== Escherichia coli Multidrug resistance protein MdtF (mdtF) [P37637] ==

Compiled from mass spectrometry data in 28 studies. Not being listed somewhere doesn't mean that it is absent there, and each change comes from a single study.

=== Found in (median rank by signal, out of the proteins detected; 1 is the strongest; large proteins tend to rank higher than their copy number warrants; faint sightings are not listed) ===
- cultured cells (Escherichia coli with Escherichia phage hildybeyeler) [rank 730 of 2400 (1 study)]
- cultured cells [rank 760 of 2000 (20 studies, middle half 380 to 1000)]
- cultured cells (Escherichia coli with Eggerthella lenta) [rank 750 of 1300 (1 study)]
- biofilm [rank 1300 of 2400 (1 study)]
- biofilm (Proteus mirabilis with Escherichia coli with Enterococcus faecalis) [rank 3600 of 5700 (1 study)]
- biofilm (Proteus mirabilis with Escherichia coli) [rank 3500 of 5300 (1 study)]

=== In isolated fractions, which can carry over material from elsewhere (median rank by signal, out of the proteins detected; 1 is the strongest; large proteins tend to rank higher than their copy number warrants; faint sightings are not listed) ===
- cultured cells, Tris/Triton X-100-soluble fraction [rank 130 of 820 (1 study)]
- cultured cells, membrane vesicles, gradient fraction 5 [rank 240 of 2000 (1 study)]
- cultured cells, membrane vesicles, gradient fraction 4 [rank 240 of 2000 (1 study)]
- cultured cells, Tris/SDS-soluble fraction [rank 140 of 650 (1 study)]
- cultured cells, membrane vesicles, gradient fraction 6 [rank 250 of 2000 (1 study)]
- cultured cells, membrane vesicles, gradient fraction 3 [rank 250 of 1600 (1 study)]
- cultured cells, membranes [rank 280 of 1600 (2 studies, 240 to 310)]
- cultured cells, membrane vesicles, gradient fraction 7 [rank 310 of 2000 (1 study)]
- cultured cells, protein aggregates [rank 340 of 2400 (1 study)]
- cultured cells, membrane vesicles [rank 350 of 1500 (1 study)]
- cultured cells, membrane vesicles, gradient fraction 11 [rank 390 of 1900 (1 study)]
- cultured cells, membrane vesicles, gradient fraction 8 [rank 400 of 2000 (1 study)]

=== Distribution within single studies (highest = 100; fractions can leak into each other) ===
- fractions of cultured cells: membrane vesicles, gradient fraction 4 100, membrane vesicles, gradient fraction 5 91, membrane vesicles, gradient fraction 3 86, membrane vesicles, gradient fraction 6 78, down to membrane vesicles 48
- fractions of cultured cells: Tris/Triton X-100-soluble fraction 100, Tris/SDS-soluble fraction 79

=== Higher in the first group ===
- uropathogenic Escherichia coli CFT073 cells grown in MOPS glucose minimal medium | fur deletion vs wild type, anaerobic growth | 2.6-fold (n=3)
- Escherichia coli K-12 DH5α cells grown in M9LB medium | early stationary phase vs exponential phase | 1.6-fold (n=3)
- OOPS interphase (protein-RNA adducts) from UV-cross-linked Escherichia coli K-12 DH5α cells grown in M9LB medium | exponential phase vs lag phase | 2.3-fold (n=3)
- OOPS interphase (protein-RNA adducts) from UV-cross-linked Escherichia coli cells | RNase digestion vs no RNase | 2.5-fold (n=4)
- Escherichia coli K-12 MG1655 cultures | lon E240K suppressor vs rnpA49 parent, both at 30 C | 1.7-fold (n=2)
- Escherichia coli K-12 MG1655 cultures | lon E240K suppressor vs rnpA49 parent, both at 40 C | 1.4-fold (n=2)
- Escherichia coli K-12 MG1655 cultures | 5x rnpA49 amplification vs rnpA49 parent, both at 30 C | 1.5-fold (n=2)

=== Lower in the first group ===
- Escherichia coli K-12 cells | editing-deficient IleRS vs wild-type IleRS, both with clpB deletion and no added amino acid | 2.8-fold (n=4)
- Escherichia coli K-12 cells | editing-deficient IleRS vs wild-type IleRS, both with clpB deletion and valine added | 33-fold (n=4)
- Escherichia coli K-12 cells | editing-deficient IleRS vs wild-type IleRS, both with clpB deletion and norvaline added | 14-fold (n=4)
- Escherichia coli K-12 cells | valine added vs no addition, editing-deficient IleRS with clpB deletion | 8.1-fold (n=4); this study has 3 more such comparisons
- Escherichia coli K-12 MG1655 cells grown in MOPS glucose minimal medium | fur deletion vs wild type, anaerobic growth | 1.6-fold (n=3)
- Escherichia coli K-12 MG1655 cells grown in MOPS glucose minimal medium | aerobic vs anaerobic growth, wild type | 9.5-fold (n=3)
- Escherichia coli K-12 cells growing in LB | 90 min outgrowth vs stationary phase (0 min) | 6.2-fold (n=2)
- Escherichia coli K-12 MG1655 cells grown in Gutnick minimal medium and nitrogen-starved for 24 h | hfq deletion vs wild type | 3.7-fold (n=3)
- Escherichia coli K-12 MG1655 cultures in minimal medium | 0.95 mM glyphosate from start (chronic) vs vehicle control | 2-fold (n=3)
- engineered formatotrophic Escherichia coli K4 strains carrying the mevalonate pathway plasmid | evolved K4Me1 vs K4e parental strain, during mevalonate production | quantified only in K4e parent (n=4)
- engineered formatotrophic Escherichia coli K4 strains carrying the mevalonate pathway plasmid | evolved K4Me2 vs K4e parental strain, during mevalonate production | quantified only in K4e parent (n=4)
- engineered formatotrophic Escherichia coli K4 strains | K4M* strain vs K4e parental strain | 4.1-fold (n=3)
- engineered formatotrophic Escherichia coli K4 strains | evolved K4Me1 vs K4e parental strain | 33-fold (n=3)

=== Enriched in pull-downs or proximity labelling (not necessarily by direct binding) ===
- anti-FLAG pull-downs of peptidisc-reconstituted membrane proteome from Escherichia coli K-12 cells | PpiD-SPA pull-down vs control pull-down | 5.1-fold (n=6)

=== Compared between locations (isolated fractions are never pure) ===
- Escherichia coli K-12 MG1655 cells grown in LB to early stationary phase | Tris/Triton X-100-soluble fraction vs Tris-soluble fraction | quantified only in Triton-soluble (n=3)
- Escherichia coli K-12 MG1655 cells grown in LB to early stationary phase | Tris/SDS-soluble fraction vs Tris-soluble fraction | quantified only in SDS-soluble (n=3)